## SAUSA300_1721 Staphylococcal protein, Staphylococcus aureus

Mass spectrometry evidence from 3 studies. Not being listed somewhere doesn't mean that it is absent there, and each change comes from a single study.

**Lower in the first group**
- 6 µM L15 (5 h) vs DMSO, in Staphylococcus aureus USA300 Lac (JE2) cells: 2.2× (n=4)
- 6 h vs 3 h of growth, in cells of Staphylococcus aureus USA300 LAC grown in TSB: 1.9× (n=4)
- 16 h vs 3 h of growth, in cells of Staphylococcus aureus USA300 LAC grown in TSB: 2.5× (n=4)
- growth in milk vs growth on BHI, in Staphylococcus aureus JE2 (MRSA) cultures grown on agar: quantified only in BHI (n=5)